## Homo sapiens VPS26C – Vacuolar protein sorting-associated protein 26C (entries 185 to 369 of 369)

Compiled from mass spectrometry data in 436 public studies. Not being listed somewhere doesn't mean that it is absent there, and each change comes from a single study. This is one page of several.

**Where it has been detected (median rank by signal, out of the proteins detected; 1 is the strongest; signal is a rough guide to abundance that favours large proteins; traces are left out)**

* breast  #3900 of 7300 (1 study)
* left ventricle  #3400 of 5600 (4 studies, 2400 to 4100)
* CD4+CCR6+ T cells  #3200 of 5000 (1 study)
* A375 cells  #4100 of 8000 (5 studies, 2400 to 5000)
* HL-60 cells  #3500 of 5900 (1 study)
* HCCLM3 cells  #3500 of 5800 (1 study)
* DLD-1 cells  #4400 of 8900 (3 studies, 4000 to 4600)
* pancreatic cancer cells  #3700 of 6300 (1 study)
* urinary bladder  #3100 of 4600 (1 study)
* ARPE-19 cells  #3800 of 6600 (2 studies, 3100 to 4400)
* NT2-D1 cells  #3200 of 4800 (1 study)
* A549 cells (Homo sapiens with Influenza A virus)  #4400 of 8800 (2 studies)
* MDA-MB-231 cells  #3700 of 6400 (7 studies, 2600 to 6300)
* ovarian tumor  #4000 of 7300 (3 studies, 4000 to 4600)
* OCI-Ly1 cells  #4200 of 7900 (1 study)
* THP-1 macrophages (Homo sapiens with Vaccinia virus)  #4000 of 7200 (1 study)
* LS174T cells  #3600 of 6000 (1 study)
* anterior lens capsule  #3500 of 5500 (1 study)
* cholangiocytes  #4100 of 7500 (1 study)
* left atrium  #3400 of 5300 (1 study)
* cultured cancer cells  #4300 of 8300 (1 study)
* Ramos cells  #3800 of 6600 (1 study)
* SH-SY5Y cells  #4300 of 8000 (8 studies, middle half 4000 to 4700)
* brain  #3400 of 5100 (3 studies, 2200 to 3900)
* HUVEC-CS cells  #3700 of 5900 (1 study)
* fibroblasts  #3700 of 6000 (4 studies, 2800 to 4900)
* induced pluripotent stem cells  #4300 of 8000 (5 studies, 2900 to 5000)
* iPSC-derived astrocytes (Homo sapiens with JC polyomavirus)  #4200 of 7600 (1 study)
* vertebra bone marrow  #3600 of 5400 (1 study)
* neural progenitor cells  #3700 of 5700 (1 study)
* synovial membrane  #4100 of 7000 (1 study)
* head and neck squamous cell carcinoma tumor  #4700 of 9200 (1 study)
* HEK293 cells  #4300 of 7700 (16 studies, middle half 3800 to 4800)
* exocrine pancreas  #4100 of 6700 (1 study)
* MM.1S cells  #4300 of 7600 (2 studies, 3800 to 4900)
* gingival fibroblasts (Homo sapiens with Human alphaherpesvirus 1)  #3600 of 5200 (1 study)
* induced neurons  #4700 of 8700 (2 studies, 4000 to 5300)
* substantia nigra  #3600 of 5200 (1 study)
* NCI-H292 cells  #3900 of 6000 (1 study)
* iPSC-derived cardiomyocytes  #4700 of 8800 (2 studies, 3300 to 6000)
* iPSC-derived neuronal cells  #4400 of 7600 (1 study)
* MOLT-4 cells  #3900 of 6100 (1 study)
* A549-ACE2 cells  #3800 of 5700 (1 study)
* HFF-1 cells  #3700 of 5400 (3 studies, 2200 to 3900)
* MCF10A cells  #4300 of 7400 (3 studies, 3700 to 4900)
* fibroblasts (Homo sapiens with Murine respirovirus)  #4300 of 7300 (1 study)
* transplanted colon organoids  #4200 of 6700 (1 study)
* HMy2.C1R cells  #4500 of 7700 (1 study)
* embryonic stem cells  #4700 of 8400 (2 studies, 2700 to 6600)
* prostate cancer organoids  #4300 of 7100 (1 study)
* pelvis bone marrow  #3800 of 5500 (1 study)
* HFFF-TERT fibroblasts (Homo sapiens with human cytomegalovirus)  #4400 of 7300 (1 study)
* HAP1 cells  #4300 of 7100 (7 studies, 3100 to 5800)
* MEL202 R625G-DEG cells  #4600 of 7900 (1 study)
* Jurkat cells  #4200 of 6700 (8 studies, middle half 3600 to 4400)
* enteroids  #4100 of 6300 (1 study)
* T-REx-293 cells  #4900 of 8900 (1 study)
* cancer cell lines  #4400 of 7300 (1 study)
* intestinal organoid monolayers (Homo sapiens with microbial community)  #4100 of 6300 (1 study)
* SK-MEL-147 cells  #4600 of 8000 (1 study)
* A549 cells  #4500 of 7500 (14 studies, middle half 4100 to 4800)
* DU145 cells  #4100 of 6200 (2 studies, 3800 to 4400)
* 1BR3-hTERT cells  #4500 of 7400 (1 study)
* prefrontal cortex  #4900 of 8500 (1 study)
* GP2d cells  #4300 of 6700 (1 study)
* K562 cells  #4400 of 7100 (9 studies, middle half 3700 to 4700)
* A431 cells  #4700 of 7900 (1 study)
* HEK293 Flp-In cells  #4900 of 8400 (1 study)
* embryoid bodies  #4500 of 7200 (1 study)
* dermal microvascular endothelial cells  #4400 of 6700 (2 studies, 4200 to 4500)
* MIA PaCa-2 cells  #5000 of 8600 (1 study)
* iPSC-derived midbrain progenitor cells  #4400 of 6700 (1 study)
* SK-N-BE(2) cells  #4700 of 7600 (1 study)
* A673 cells  #4300 of 6300 (1 study)
* colorectal cancer organoids  #4300 of 6400 (1 study)
* OPM-2 cells  #4900 of 8100 (1 study)
* HMC3 cells  #4900 of 8200 (1 study)
* MEG-01 cells  #4700 of 7300 (2 studies)
* Ewing sarcoma cells  #4700 of 7300 (1 study)
* A549 cells (Homo sapiens with Simian adenovirus Y25 with Severe acute respiratory syndrome coronavirus 2)  #4400 of 6400 (1 study)
* NCI-H2030 cells  #4400 of 6200 (1 study)
* pancreatic islets  #4600 of 6900 (1 study)
* SKOV3-IP1 cells  #4400 of 6300 (1 study)
* SK-MEL-28 cells  #5800 of 11000 (1 study)
* LPS141 cells  #5100 of 8200 (1 study)
* BE(2)-C cells  #4800 of 7400 (1 study)
* liver metastasis  #4700 of 7000 (1 study)
* SK-MEL-2 cells  #4600 of 6600 (1 study)
* HT-29 cells  #4900 of 7500 (1 study)
* Flp-In T-REx 293 cells  #5200 of 8300 (1 study)
* LX-2 cells  #4900 of 7300 (2 studies, 4600 to 5100)
* MCF7 and T47D cells  #4900 of 7400 (1 study)
* H441 cells  #5000 of 7700 (2 studies, 4800 to 5300)
* Huh7 cells  #5700 of 9800 (3 studies, 5300 to 6300)
* TT cells  #5200 of 8100 (1 study)
* lymphoma cell lines  #5500 of 9100 (1 study)
* colon organoids  #5000 of 7500 (1 study)
* iPSC-derived neural cells  #5300 of 8300 (1 study)
* WM239A cells  #4900 of 7200 (1 study)
* BLM cells  #5100 of 7700 (1 study)
* MCF7 cells  #5100 of 7700 (2 studies, 5000 to 5200)
* PSN1 cells  #5500 of 8900 (1 study)
* lentoid bodies  #5400 of 8700 (1 study)
* EA.hy926 cells  #5200 of 7900 (2 studies, 4400 to 6100)
* HCT116 cells  #5400 of 8300 (7 studies, 1300 to 6200)
* SU.86.86 cells  #5300 of 7900 (1 study)
* renal proximal tubular epithelial cells (Homo sapiens with BK polyomavirus)  #5100 of 7500 (1 study)
* renal proximal tubular epithelial cells  #5200 of 7500 (1 study)
* RC-K8 cells  #5400 of 7800 (1 study)
* kidney tubular epithelial cells  #5900 of 9200 (1 study)
* KYSE-270 cells  #5600 of 8300 (1 study)
* LP-1 cells  #5700 of 8100 (1 study)
* prostate cancer cells  #6200 of 9600 (1 study)
* iPSC-derived dopaminergic neurons  #6000 of 8800 (1 study)
* 1321N1 cells  #6900 of 11000 (1 study)

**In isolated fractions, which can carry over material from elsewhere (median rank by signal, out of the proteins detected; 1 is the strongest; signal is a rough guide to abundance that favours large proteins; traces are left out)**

* ARPE-19 cells, late endosomes  #670 of 2400 (1 study)

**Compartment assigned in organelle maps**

* endoplasmic reticulum/sarcoplasmic reticulum (UniProt gives endosome)  iPSC-CMs

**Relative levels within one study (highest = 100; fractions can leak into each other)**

* thyroid cancer cells 100, skin cancer cell lines 97, pleura cancer cell lines 80, urinary tract cancer cells 75, down to biliary tract cancer cell lines 32
* BT-549 cells 100, MCF7 cells 90, HCC1187 cells 81, HCC1937 cells 65, down to LCC2 cells 23
* MDA-MB-157 cells 100, HCC1143 cells 98, BT-20 cells 91, CAL-51 cells 83, down to HCC1419 cells 52
* MDA-MB-231 cells 100, BT-549 cells 79, MDA-MB-453 cells 73, HCC1599 cells 66, down to MDA-MB-468 cells 27
* Kupffer cells 100, liver sinusoidal endothelial cells 38, hepatic stellate cells 36, hepatocytes 20
* foreskin fibroblasts 100, embryoid bodies 45, induced pluripotent stem cells 41
* SH-4 cells 100, A375 cells 73, RPMI-7951 cells 70, SK-MEL-3 cells 50, down to SK-MEL-1 cells 18
* COG-LL-355h cells 100, TALL-104 cells 100, DND-41 cells 96, REH cells 90, down to TANOUE cells 18
* HUVEC 100, iPSC-derived endothelial cells 64, induced pluripotent stem cells 25
* SNU-387 cells 100, HLF cells 63, PH5CH hepatocytes 56, SNU-182 cells 53, down to Hep3B cells 7
* NCI-H2030 cells 100, SK-MEL-2 cells 98, SK-MEL-147 cells 69, A431 cells 69, down to NCI-H1975 cells 34
* PANC-1 cells 100, AsPC-1 cells 13, SW1990 cells 5, MIA PaCa-2 cells 3
* SNU-387 cells 100, HLF cells 64, PH5CM-LTb1 cells 61, PH5CH cells 56, down to Hep3B cells 7
* fractions of neural stem cells: cytosol 100, whole 83, nucleus 22

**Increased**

* engineered cardiac microtissues from human embryonic stem cell-derived cardiomyocytes and fibroblasts | hESC-macrophage engraftment vs no macrophages, day 3 | 2× (n=7)
* human cerebral organoids derived from stem cells | day 120 vs day 0 of differentiation | 1.4× (n=4)
* 10-week cortical organoids differentiated from human induced pluripotent stem cells vs human induced pluripotent stem cells (UCLiOO017-A-1 line) | cortical organoids (IDMA medium) vs undifferentiated iPSCs | quantified only in IDMA organoid (n=3)
* 10-week cortical organoids differentiated from human induced pluripotent stem cells vs human induced pluripotent stem cells (UCLiOO017-A-1 line) | cortical organoids (BrainPhys medium) vs undifferentiated iPSCs | quantified only in BrainPhys organoid (n=3)
* human neocortex-derived neuroepithelial stem cell cultures | 60 days of differentiation vs undifferentiated stem cells | 1.6× (n=3)
* human neocortex-derived neuroepithelial stem cell cultures | 90 days of differentiation vs undifferentiated stem cells | 1.9× (n=3)
* embryoid bodies differentiated from human HS980 embryonic stem cells vs human HS980 embryonic stem cells | embryoid body differentiation vs undifferentiated stem cells | 1.4× (n=3)
* CD34-positive hematopoietic stem cells from mobilized peripheral blood of healthy donors, expanded in vitro | 14 days on 2D polystyrene vs day 0 | 2.4× (n=4)
* CD34-positive hematopoietic stem cells from mobilized peripheral blood of healthy donors, expanded in vitro | 14 days on 3D PDMS scaffolds vs day 0 | 1.9× (n=4)
* human hematopoietic stem cells cultured ex vivo | day 11 vs day 7 of culture | quantified only in Day 11 (n=4)
* H9 human embryonic stem cells differentiating into induced neurons by NGN2 induction | day 2 vs day 0 of neuronal differentiation | 1.4× (n=2)
* H9 human embryonic stem cells differentiating into induced neurons by NGN2 induction | day 4 vs day 0 of neuronal differentiation | 1.7× (n=2)
* H9 human embryonic stem cells differentiating into induced neurons by NGN2 induction | day 6 vs day 0 of neuronal differentiation | 1.8× (n=2)
* H9 human embryonic stem cells differentiating into induced neurons by NGN2 induction | day 8 vs day 0 of neuronal differentiation | 1.8× (n=2); this study has 2 more such comparisons
* human iPSC-derived cells carrying doxycycline-inducible NGN2, cultured feeder-free | day 7 of neuronal induction vs undifferentiated iPSCs | 2× (n=3)
* human iPSC-derived cells carrying doxycycline-inducible NGN2, cultured feeder-free | day 14 of neuronal induction vs undifferentiated iPSCs | 2.3× (n=3)
* human iPSC-derived endothelial cells vs human induced pluripotent stem cells | iPSC-derived endothelial cells (day 21) vs undifferentiated iPSCs | 2.7× (n=3)
* human induced pluripotent stem cells differentiated into keratinocytes in culture | day 17 of differentiation vs day 0 | 1.8× (n=5)
* human jejunal enteroids derived from adult stem cells | apical-out suspension culture vs Matrigel culture, both in differentiation medium for 6 days | 1.6× (n=4)
* human K029A melanoma cells | chronic BRAF-inhibitor resistant vs parental, both DMSO-treated | 2× (n=3)
* RIPA-soluble protein fraction of human liver tissue | severe alcohol-related hepatitis vs healthy liver | 1.6× (n=11)
* human LNCaP prostate cancer cells vs human RWPE-1 benign prostate epithelial cells | LNCaP prostate cancer cells vs benign RWPE-1 cells, both in MEM | 2× (n=3)
* human MCF10A cells | TGF-β1 (10 days) vs untreated | 1.5× (n=2)
* human NCI-H510 small cell lung cancer cells with doxycycline-inducible ONECUT2 | ONECUT2 induction with doxycycline vs uninduced | 1.9× (n=4)
* human pancreatic ductal adenocarcinoma cells | sotorasib plus JWJ-01-306 vs sotorasib alone (5 days) | 1.9× (n=3)
* human ReNcell neural stem cells differentiated into neurons | day 3 vs day 0 of neuronal induction, 2D culture | 1.4× (n=2)
* human ReNcell neural stem cells differentiated into neurons | day 8 vs day 0 of neuronal induction, 2D culture | 1.6× (n=2)
* human ReNcell neural stem cells differentiated into neurons | day 18 vs day 0 of neuronal induction, 2D culture | 1.9× (n=2)
* human ReNcell neural stem cells differentiated into neurons | day 8 vs day 0 of neuronal induction, 3D culture | 1.5× (n=2)
* human ReNcell neural stem cells differentiated into neurons | day 18 vs day 0 of neuronal induction, 3D culture | 1.7× (n=2)
* human SH-SY5Y neuroblastoma cells | differentiated vs undifferentiated, wild type | 1.7× (n=3)
* laser-microdissected grey matter of temporal cortex from human post-mortem brain | semantic dementia vs non-demented controls | 1.6× (n=22)

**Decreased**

* primary B cells isolated from human peripheral blood and cultured | EBV infection (2 days) vs uninfected | 1.4× (n=3)
* primary B cells isolated from human peripheral blood and cultured | EBV infection (4 days) vs uninfected | 1.5× (n=3)
* primary B cells isolated from human peripheral blood and cultured | EBV infection (7 days) vs uninfected | 1.6× (n=3)
* primary B cells isolated from human peripheral blood and cultured | EBV infection (14 days) vs uninfected | 1.5× (n=3)
* primary normal human bronchial epithelial cells (NHBE) grown in culture | DZNep vs vehicle, SARS-CoV-2 infected | 1.5× (n=6)
* cultured human cells | STM METTL3 inhibitor vs DMSO | 1.3× (n=4)
* human induced pluripotent stem cells 201B7 vs human dermal fibroblasts HDF1388 in culture | iPSC 201B7 vs parental dermal fibroblasts | 1.9× (n=3)
* liver tissue of hepatocellular carcinoma patients | hepatocellular carcinoma tumor vs matched adjacent non-tumor tissue | 1.8× (n=8)
* immune cell-depleted cell pellets (tumor, hepatocyte and stromal cells) from liver tissue of patients with hepatocellular carcinoma | hepatocellular carcinoma tumor vs adjacent non-tumorous liver | 1.6× (n=29)
* formalin-fixed paraffin-embedded pancreas tissue from people | acinar cell carcinoma vs normal | 1.6× (n=9)
* human SKOV3-IP1 ovarian cancer cells | 500 nM decitabine vs untreated | 2.3× (n=3)
* human SW620 colorectal adenocarcinoma cells vs human SW480 colorectal adenocarcinoma cells | SW620 vs SW480 cells | 2.1× (n=3)
* human U251 glioblastoma cells under continuous temozolomide treatment | temozolomide for 6 days vs untreated | 2.7× (n=5)
* tissue-engineered human veins | reconditioning with whole blood vs decellularized | 1.5× (n=15)

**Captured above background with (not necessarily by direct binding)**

* anti-streptavidin peptide pull-downs from human HEK293T cell lysate | wild-type SNX17 C-terminal peptide pull-down vs L470G mutant peptide pull-down | quantified only in SNX17 wild-type (n=3)

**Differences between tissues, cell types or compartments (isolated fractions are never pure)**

* Homo sapiens | primary adipocytes vs stromal vascular fraction | 1.7× higher (n=7)
* Homo sapiens | fibroblasts vs iPSCs | 2.5× higher (n=3)
* Homo sapiens foreskin fibroblasts | nuclear vs cytoplasmic fraction, mock-infected | 4× lower (n=3)
* Homo sapiens | HUVECs vs iPSCs | 4× higher (n=3)
* Homo sapiens | low-density vs normal-density neutrophils, both after surgery | 3.5× lower (n=4)
* human neural stem cells | nucleus vs whole cell input | 3.7× lower (n=4)
* human neural stem cells | nucleus vs cytosol | 4.5× lower (n=4)